## Canis lupus MAN1A1, alpha-1,2-Mannosidase [J9P4A6]

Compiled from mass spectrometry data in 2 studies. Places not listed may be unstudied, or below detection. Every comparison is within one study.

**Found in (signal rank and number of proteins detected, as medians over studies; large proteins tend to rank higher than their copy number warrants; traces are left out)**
cerebrospinal fluid	rank 400 of 1000 (1 study)
endothelial colony-forming cells	rank 2300 of 7200 (1 study)

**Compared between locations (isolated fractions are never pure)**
SEC fraction 3 (EV-enriched) vs intact CSF, in pooled cerebrospinal fluid from dogs: 4.3× lower (n=3)